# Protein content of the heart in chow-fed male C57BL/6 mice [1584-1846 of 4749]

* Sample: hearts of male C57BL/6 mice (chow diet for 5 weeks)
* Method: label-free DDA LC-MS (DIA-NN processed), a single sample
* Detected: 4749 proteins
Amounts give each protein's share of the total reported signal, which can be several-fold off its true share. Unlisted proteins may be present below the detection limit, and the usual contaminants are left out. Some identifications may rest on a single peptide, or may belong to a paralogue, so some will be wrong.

rank	gene name	accession	description	share (ppm)
1584	Rbm38/Rbm24	Q62176	RNA-binding protein 38	2.8
1585	Cops2	P61202	COP9 signalosome complex subunit 2	2.8
1586	Ssb	P32067	Lupus La protein homolog	2.8
1587	Phyhip	Q8K0S0	Phytanoyl-CoA hydroxylase-interacting protein	2.8
1588	Dhodh	O35435	Dihydroorotate dehydrogenase (quinone), mitochondrial	2.8
1589	Txndc5	Q91W90	Thioredoxin domain-containing protein 5	2.8
1590	Elavl1	P70372	ELAV-like protein 1	2.8
1591	Tollip	Q9QZ06	Toll-interacting protein	2.8
1592	Hmgcll1/Hmgcl	Q8JZS7	3-hydroxy-3-methylglutaryl-CoA lyase, cytoplasmic	2.8
1593	Vars1	Q9Z1Q9	Valine--tRNA ligase	2.8
1594	Cds2	Q99L43	Phosphatidate cytidylyltransferase 2	2.8
1595	Qki	Q9QYS9	KH domain-containing RNA-binding protein QKI	2.8
1596	Wasf2	Q8BH43	Actin-binding protein WASF2	2.8
1597	Maoa	Q64133	Amine oxidase [flavin-containing] A	2.8
1598	Rhot1	Q8BG51	Mitochondrial Rho GTPase 1	2.7
1599	Camk1	Q91YS8	Calcium/calmodulin-dependent protein kinase type 1	2.7
1600	Rcn3	Q8BH97	Reticulocalbin-3	2.7
1601	Phyh	O35386	Phytanoyl-CoA dioxygenase, peroxisomal	2.7
1602	Sms	P97355	Spermine synthase	2.7
1603	Rpl23	P62830	Large ribosomal subunit protein uL14	2.7
1604	Tacc2	Q9JJG0	Transforming acidic coiled-coil-containing protein 2	2.7
1605	Eif2s2	Q99L45	Eukaryotic translation initiation factor 2 subunit 2	2.7
1606	Pex14	Q9R0A0	Peroxisomal membrane protein PEX14	2.7
1607	Klkb1	P26262	Plasma kallikrein	2.7
1608	Adprh	P54923	ADP-ribosylhydrolase ARH1	2.7
1609	Npepl1	Q6NSR8	Probable aminopeptidase NPEPL1	2.7
1610	Mtarc2	Q922Q1	Mitochondrial amidoxime reducing component 2	2.7
1611	Ttc19	Q8CC21	Tetratricopeptide repeat protein 19, mitochondrial	2.7
1612	Coa3	Q9D2R6	Cytochrome c oxidase assembly factor 3 homolog, mitochondrial	2.7
1613	Copa	Q8CIE6	Coatomer subunit alpha	2.7
1614	Atp6v1g1	Q9CR51	V-type proton ATPase subunit G 1	2.7
1615	Rpl9	P51410	Large ribosomal subunit protein uL6	2.7
1616	Hbb-bh1/Hbb-bh0	P04444	Hemoglobin subunit beta-H1	2.7
1617	Tigar	Q8BZA9	Fructose-2,6-bisphosphatase TIGAR	2.7
1618	Ppp1r12c	Q3UMT1	Protein phosphatase 1 regulatory subunit 12C	2.7
1619	Dlg1	Q811D0	Disks large homolog 1	2.6
1620	Ewsr1	Q61545	RNA-binding protein EWS	2.6
1621	Cdh5	P55284	Cadherin-5	2.6
1622	Ppp1ca	P62137	Serine/threonine-protein phosphatase PP1-alpha catalytic subunit	2.6
1623	Mtch1	Q791T5	Mitochondrial carrier homolog 1	2.6
1624	Nubpl	Q9CWD8	Iron-sulfur cluster transfer protein NUBPL	2.6
1625	Kif5a/Kif5b/Kif5c	P33175	Kinesin heavy chain isoform 5A	2.6
1626	Apoc2	Q05020	Apolipoprotein C-II	2.6
1627	Nars1	Q8BP47	Asparagine--tRNA ligase, cytoplasmic	2.6
1628	Mat2a	Q3THS6	S-adenosylmethionine synthase isoform type-2	2.6
1629	Mtap	Q9CQ65	S-methyl-5'-thioadenosine phosphorylase	2.6
1630	Dnm2	P39054	Dynamin-2	2.6
1631	Mri1	Q9CQT1	Methylthioribose-1-phosphate isomerase	2.6
1632	Atp6v1b2	P62814	V-type proton ATPase subunit B, brain isoform	2.6
1633	Uros	P51163	Uroporphyrinogen-III synthase	2.6
1634	Cyp2f2	P33267	Cytochrome P450 2F2	2.6
1635	Ubxn1	Q922Y1	UBX domain-containing protein 1	2.6
1636	Niban1	Q3UW53	Protein Niban 1	2.6
1637	Sar1a	P36536	Small COPII coat GTPase SAR1A	2.6
1638	Nagk	Q9QZ08	N-acetyl-D-glucosamine kinase	2.6
1639	Copb2	O55029	Coatomer subunit beta'	2.5
1640	Mrps23	Q8VE22	Small ribosomal subunit protein mS23	2.5
1641	Ptcd3	Q14C51	Small ribosomal subunit protein mS39	2.5
1642	Gmpr2/Gmpr	Q99L27	GMP reductase 2	2.5
1643	Hnrnpa0	Q9CX86	Heterogeneous nuclear ribonucleoprotein A0	2.5
1644	Gprasp1	Q5U4C1	G-protein coupled receptor-associated sorting protein 1	2.5
1645	Aldh9a1	Q9JLJ2	4-trimethylaminobutyraldehyde dehydrogenase	2.5
1646	Rab5c/Rab5b/Rab5a	P35278	Ras-related protein Rab-5C	2.5
1647	Mapk1	P63085	Mitogen-activated protein kinase 1	2.5
1648	Rpl3	P27659	Large ribosomal subunit protein uL3	2.5
1649	Pdlim3	O70209	PDZ and LIM domain protein 3	2.5
1650	Msi2	Q920Q6	RNA-binding protein Musashi homolog 2	2.5
1651	Ndrg1	Q62433	Protein NDRG1	2.5
1652	Hdgfl3	Q9JMG7	Hepatoma-derived growth factor-related protein 3	2.5
1653	Psma2	P49722	Proteasome subunit alpha type-2	2.5
1654	Ap1b1	O35643	AP-1 complex subunit beta-1	2.5
1655	Serpina3n	Q91WP6	Serine protease inhibitor A3N	2.5
1656	Mterf2	Q8BKY8	Transcription termination factor 2, mitochondrial	2.5
1657	Acat2	Q8CAY6	Acetyl-CoA acetyltransferase, cytosolic	2.5
1658	Hmgb3	O54879	High mobility group protein B3	2.5
1659	Gsr	P47791	Glutathione reductase, mitochondrial	2.5
1660	Abcb10	Q9JI39	ATP-binding cassette sub-family B member 10, mitochondrial	2.5
1661	Rpl27	P61358	Large ribosomal subunit protein eL27	2.5
1662	Cd151	O35566	CD151 antigen	2.5
1663	Opa3	Q505D7	Optic atrophy 3 protein homolog	2.5
1664	Carhsp1	Q9CR86	Calcium-regulated heat stable protein 1	2.5
1665	mt-Co3	P00416	Cytochrome c oxidase subunit 3	2.5
1666	Rexo2	Q9D8S4	Oligoribonuclease, mitochondrial	2.5
1667	Farsb	Q9WUA2	Phenylalanine--tRNA ligase beta subunit	2.5
1668	Csnk2a1	Q60737	Casein kinase II subunit alpha	2.5
1669	Cdnf	Q8CC36	Cerebral dopamine neurotrophic factor	2.5
1670	Hdhd5	Q91WM2	Haloacid dehalogenase-like hydrolase domain-containing 5	2.5
1671	Sec31a	Q3UPL0	Protein transport protein Sec31A	2.4
1672	Rps26	P62855	Small ribosomal subunit protein eS26	2.4
1673	Timmdc1	Q8BUY5	Complex I assembly factor TIMMDC1, mitochondrial	2.4
1674	Micos10	Q7TNS2	MICOS complex subunit Mic10	2.4
1675	Fadd	Q61160	FAS-associated death domain protein	2.4
1676	Nae1	Q8VBW6	NEDD8-activating enzyme E1 regulatory subunit	2.4
1677	Ykt6	Q9CQW1	Synaptobrevin homolog YKT6	2.4
1678	Serpinb1a	Q9D154	Leukocyte elastase inhibitor A	2.4
1679	Npc2	Q9Z0J0	NPC intracellular cholesterol transporter 2	2.4
1680	Tinagl1	Q99JR5	Tubulointerstitial nephritis antigen-like	2.4
1681	Ggct	Q9D7X8	Gamma-glutamylcyclotransferase	2.4
1682	Lipe	P54310	Hormone-sensitive lipase	2.4
1683	Nmt1	O70310	Glycylpeptide N-tetradecanoyltransferase 1	2.4
1684	Arpin	Q9D0A3	Arpin	2.4
1685	Farsa	Q8C0C7	Phenylalanine--tRNA ligase alpha subunit	2.4
1686	Capza1	P47753	F-actin-capping protein subunit alpha-1	2.4
1687	Sugt1	Q9CX34	Protein SGT1 homolog	2.4
1688	Dek	Q7TNV0	Protein DEK	2.4
1689	Hmga1	P17095	High mobility group protein HMG-I/HMG-Y	2.4
1690	Cyrib	Q921M7	CYFIP-related Rac1 interactor B	2.4
1691	Psmb7	P70195	Proteasome subunit beta type-7	2.4
1692	Actr1a/Actr1b	P61164	Alpha-centractin	2.4
1693	Sync	Q9EPM5	Syncoilin	2.4
1694	Xpnpep1	Q6P1B1	Xaa-Pro aminopeptidase 1	2.3
1695	Cpt1a/Cpt1b	P97742	Carnitine O-palmitoyltransferase 1, liver isoform	2.3
1696	Gclc	P97494	Glutamate--cysteine ligase catalytic subunit	2.3
1697	Agt	P11859	Angiotensinogen	2.3
1698	Dnajc28	Q8VCE1	DnaJ homolog subfamily C member 28	2.3
1699	Serpind1	P49182	Heparin cofactor 2	2.3
1700	Echdc2	Q3TLP5	Enoyl-CoA hydratase domain-containing protein 2, mitochondrial	2.3
1701	Pdxk	Q8K183	Pyridoxal kinase	2.3
1702	Gng12	Q9DAS9	Guanine nucleotide-binding protein G(I)/G(S)/G(O) subunit gamma-12	2.3
1703	Xpo1	Q6P5F9	Exportin-1	2.3
1704	Rps11	P62281	Small ribosomal subunit protein uS17	2.3
1705	Serhl	Q9EPB5	Serine hydrolase-like protein	2.3
1706	Clpx	Q9JHS4	ATP-dependent clpX-like chaperone, mitochondrial	2.3
1707	Btbd1	P58544	BTB/POZ domain-containing protein 1	2.3
1708	Ampd3	O08739	AMP deaminase 3	2.3
1709	Krt7	Q9DCV7	Keratin, type II cytoskeletal 7	2.3
1710	Agpat3	Q9D517	1-acyl-sn-glycerol-3-phosphate acyltransferase gamma	2.3
1711	Clpb	Q60649	Mitochondrial disaggregase	2.3
1712	Bnip3	O55003	BCL2/adenovirus E1B 19 kDa protein-interacting protein 3	2.3
1713	Aldh1l1/Aldh1l2	Q8R0Y6	Cytosolic 10-formyltetrahydrofolate dehydrogenase	2.3
1714	Rpl10	Q6ZWV3	Large ribosomal subunit protein uL16	2.3
1715	Popdc2	Q9ES82	Popeye domain-containing protein 2	2.2
1716	Eif3g	Q9Z1D1	Eukaryotic translation initiation factor 3 subunit G	2.2
1717	Eif4g2	Q62448	Eukaryotic translation initiation factor 4 gamma 2	2.2
1718	Mylk	Q6PDN3	Myosin light chain kinase, smooth muscle	2.2
1719	Mrpl4	Q9DCU6	Large ribosomal subunit protein uL4m	2.2
1720	Vps26a	P40336	Vacuolar protein sorting-associated protein 26A	2.2
1721	Nufip2	Q5F2E7	FMR1-interacting protein NUFIP2	2.2
1722	Ppp6r3	Q922D4	Serine/threonine-protein phosphatase 6 regulatory subunit 3	2.2
1723	Bri3bp	Q8BXV2	BRI3-binding protein	2.2
1724	Ecpas	Q6PDI5	Proteasome adapter and scaffold protein ECM29	2.2
1725	Pepd	Q11136	Xaa-Pro dipeptidase	2.2
1726	Slc25a31	Q3V132	ADP/ATP translocase 4	2.2
1727	Arpc2	Q9CVB6	Actin-related protein 2/3 complex subunit 2	2.2
1728	Triap1	Q9D8Z2	TP53-regulated inhibitor of apoptosis 1	2.2
1729	Arhgap1	Q5FWK3	Rho GTPase-activating protein 1	2.2
1730	Mrps9	Q9D7N3	Small ribosomal subunit protein uS9m	2.2
1731	Gsta2/Gsta1/Gsta3	P10648	Glutathione S-transferase A2	2.2
1732	Sra1	Q80VJ2	Steroid receptor RNA activator 1	2.2
1733	Gna13	P27601	Guanine nucleotide-binding protein subunit alpha-13	2.2
1734	Dkk3	Q9QUN9	Dickkopf-related protein 3	2.2
1735	Macroh2a2/Macroh2a1	Q8CCK0	Core histone macro-H2A.2	2.1
1736	Tmem126a	Q9D8Y1	Transmembrane protein 126A	2.1
1737	Lars2	Q8VDC0	Probable leucine--tRNA ligase, mitochondrial	2.1
1738	Lrrfip2	Q91WK0	Leucine-rich repeat flightless-interacting protein 2	2.1
1739	Nedd4	P46935	E3 ubiquitin-protein ligase NEDD4	2.1
1740	Krt8	P11679	Keratin, type II cytoskeletal 8	2.1
1741	Prx	O55103	Periaxin	2.1
1742	Rpl24	Q8BP67	Large ribosomal subunit protein eL24	2.1
1743	Sh3glb2	Q8R3V5	Endophilin-B2	2.1
1744	Tsn	Q62348	Translin	2.1
1745	Ly6c2/Ly6c1	P0CW03	Lymphocyte antigen 6C2	2.1
1746	Crkl	P47941	Crk-like protein	2.1
1747	Pcnp	Q6P8I4	PEST proteolytic signal-containing nuclear protein	2.1
1748	Trim32	Q8CH72	E3 ubiquitin-protein ligase TRIM32	2.1
1749	Ighg2a/Ighg	P01865	Immunoglobulin heavy constant gamma 2A	2.1
1750	Mrpl38	Q8K2M0	Large ribosomal subunit protein mL38	2.1
1751	Rras2/Rras	P62071	Ras-related protein R-Ras2	2.1
1752	Tomm40	Q9QYA2	Mitochondrial import receptor subunit TOM40 homolog	2.1
1753	Acin1	Q9JIX8	Apoptotic chromatin condensation inducer in the nucleus	2.1
1754	Ubac1	Q8VDI7	Ubiquitin-associated domain-containing protein 1	2.1
1755	Usp9x	P70398	Ubiquitin carboxyl-terminal hydrolase 9X	2.1
1756	Hmgcs2	P54869	Hydroxymethylglutaryl-CoA synthase, mitochondrial	2.1
1757	G6pdx	Q00612	Glucose-6-phosphate 1-dehydrogenase X	2.1
1758	Mrpl9	Q99N94	Large ribosomal subunit protein bL9m	2.1
1759	Pdlim4	P70271	PDZ and LIM domain protein 4	2.1
1760	Tmed10	Q9D1D4	Transmembrane emp24 domain-containing protein 10	2.1
1761	Myot	Q9JIF9	Myotilin	2.1
1762	Gclm	O09172	Glutamate--cysteine ligase regulatory subunit	2.1
1763	Ccdc51	Q3URS9	Mitochondrial potassium channel	2.1
1764	Ufc1	Q9CR09	Ubiquitin-fold modifier-conjugating enzyme 1	2.1
1765	Cpped1	Q8BFS6	Serine/threonine-protein phosphatase CPPED1	2
1766	Synj2bp	Q9D6K5	Synaptojanin-2-binding protein	2
1767	Gss	P51855	Glutathione synthetase	2
1768	Tfrc	Q62351	Transferrin receptor protein 1	2
1769	Flot2	Q60634	Flotillin-2	2
1770	Pbxip1	Q3TVI8	Pre-B-cell leukemia transcription factor-interacting protein 1	2
1771	Ctbp1	O88712	C-terminal-binding protein 1	2
1772	Nln	Q91YP2	Neurolysin, mitochondrial	2
1773	Mrps27	Q8BK72	Small ribosomal subunit protein mS27	2
1774	Mipep	A6H611	Mitochondrial intermediate peptidase	2
1775	Mrpl17	Q9D8P4	Large ribosomal subunit protein bL17m	2
1776	Ace	P09470	Angiotensin-converting enzyme	2
1777	Igbp1	Q61249	Immunoglobulin-binding protein 1	2
1778	Ppp1r13l	Q5I1X5	RelA-associated inhibitor	2
1779	Eif3b	Q8JZQ9	Eukaryotic translation initiation factor 3 subunit B	2
1780	Itga2b	Q9QUM0	Integrin alpha-IIb	2
1781	Ap2a2	P17427	AP-2 complex subunit alpha-2	2
1782	Rps16	P14131	Small ribosomal subunit protein uS9	2
1783	Tsr2	Q8C8T8	Pre-rRNA-processing protein TSR2 homolog	2
1784	Alyref/Alyref2	O08583	THO complex subunit 4	2
1785	Esyt1	Q3U7R1	Extended synaptotagmin-1	2
1786	Polr3g/Gpd1l	Q6NXY9	DNA-directed RNA polymerase III subunit RPC7	2
1787	Hnmt	Q91VF2	Histamine N-methyltransferase	2
1788	Rpl21	O09167	Large ribosomal subunit protein eL21	2
1789	Mrpl58	Q8R035	Large ribosomal subunit protein mL62	2
1790	Gls	D3Z7P3	Glutaminase kidney isoform, mitochondrial	2
1791	Pptc7	Q6NVE9	Protein phosphatase PTC7 homolog	2
1792	Eif3l	Q8QZY1	Eukaryotic translation initiation factor 3 subunit L	1.9
1793	Sypl1	O09117	Synaptophysin-like protein 1	1.9
1794	Ppt1	O88531	Palmitoyl-protein thioesterase 1	1.9
1795	Mbnl2/Mbnl1	Q8C181	Muscleblind-like protein 2	1.9
1796	Rilp	Q5ND29	Rab-interacting lysosomal protein	1.9
1797	Sdhaf2	Q8C6I2	Succinate dehydrogenase assembly factor 2, mitochondrial	1.9
1798	Arpc5	Q9CPW4	Actin-related protein 2/3 complex subunit 5	1.9
1799	Golga4	Q91VW5	Golgin subfamily A member 4	1.9
1800	Lactb2	Q99KR3	Endoribonuclease LACTB2	1.9
1801	Rhot2	Q8JZN7	Mitochondrial Rho GTPase 2	1.9
1802	Thtpa	Q8JZL3	Thiamine-triphosphatase	1.9
1803	Vamp2/Vamp3	P63044	Vesicle-associated membrane protein 2	1.9
1804	Cbx3	P23198	Chromobox protein homolog 3	1.9
1805	Snx5	Q9D8U8	Sorting nexin-5	1.9
1806	Itih3	Q61704	Inter-alpha-trypsin inhibitor heavy chain H3	1.9
1807	Tbrg1	Q3UB74	Transforming growth factor beta regulator 1	1.9
1808	Ptrh2	Q8R2Y8	Peptidyl-tRNA hydrolase 2, mitochondrial	1.9
1809	Ube2r2	Q6ZWZ2	Ubiquitin-conjugating enzyme E2 R2	1.9
1810	Isyna1	Q9JHU9	Inositol-3-phosphate synthase 1	1.9
1811	Dmtn	Q9WV69	Dematin	1.9
1812	Ndufaf5	A2APY7	Arginine-hydroxylase NDUFAF5, mitochondrial	1.9
1813	Slc25a1	Q8JZU2	Tricarboxylate transport protein, mitochondrial	1.9
1814	Abcb7	Q61102	Iron-sulfur clusters transporter ABCB7, mitochondrial	1.9
1815	Timm21	Q8CCM6	Mitochondrial import inner membrane translocase subunit Tim21	1.9
1816	Isca1	Q9D924	Iron-sulfur cluster assembly 1 homolog, mitochondrial	1.9
1817	Cmc1	Q9CPZ8	COX assembly mitochondrial protein homolog	1.9
1818	Rab3a	P63011	Ras-related protein Rab-3A	1.9
1819	mt-Nd2	P03893	NADH-ubiquinone oxidoreductase chain 2	1.9
1820	Mff	Q6PCP5	Mitochondrial fission factor	1.9
1821	Otud6b	Q8K2H2	Deubiquitinase OTUD6B	1.9
1822	Urod	P70697	Uroporphyrinogen decarboxylase	1.9
1823	Gps1	Q99LD4	COP9 signalosome complex subunit 1	1.9
1824	Supv3l1	Q80YD1	ATP-dependent RNA helicase SUPV3L1, mitochondrial	1.9
1825	Ipo7	Q9EPL8	Importin-7	1.9
1826	Map2k2	Q63932	Dual specificity mitogen-activated protein kinase kinase 2	1.9
1827	Mapk3	Q63844	Mitogen-activated protein kinase 3	1.9
1828	Dcps	Q9DAR7	m7GpppX diphosphatase	1.9
1829	H2-D1/H2-L	P01896	H-2 class I histocompatibility antigen, alpha chain	1.9
1830	Gfm2	Q8R2Q4	Ribosome-releasing factor 2, mitochondrial	1.9
1831	Sub1	P11031	Activated RNA polymerase II transcriptional coactivator p15	1.9
1832	Tiprl	Q8BH58	TIP41-like protein	1.9
1833	Hmgn5	Q9JL35	High mobility group nucleosome-binding domain-containing protein 5	1.8
1834	Pmm1/Pmm2	O35621	Phosphomannomutase 1	1.8
1835	Alpl	P09242	Alkaline phosphatase, tissue-nonspecific isozyme	1.8
1836	Efemp1	Q8BPB5	EGF-containing fibulin-like extracellular matrix protein 1	1.8
1837	Bcap31	Q61335	B-cell receptor-associated protein 31	1.8
1838	Hk3/Hk1/Hk2	Q3TRM8	Hexokinase-3	1.8
1839	Hkdc1/Hk1/Hk2	Q91W97	Hexokinase HKDC1	1.8
1840	Safb	D3YXK2	Scaffold attachment factor B1	1.8
1841	Col3a1	P08121	Collagen alpha-1(III) chain	1.8
1842	Prorsd1	Q9D820	Prolyl-tRNA synthetase associated domain-containing protein 1	1.8
1843	Arhgdib	Q61599	Rho GDP-dissociation inhibitor 2	1.8
1844	Ttll12	Q3UDE2	Tubulin--tyrosine ligase-like protein 12	1.8
1845	Acad11	Q80XL6	Acyl-CoA dehydrogenase family member 11	1.8
1846	Phyhd1	Q9DB26	Phytanoyl-CoA dioxygenase domain-containing protein 1	1.8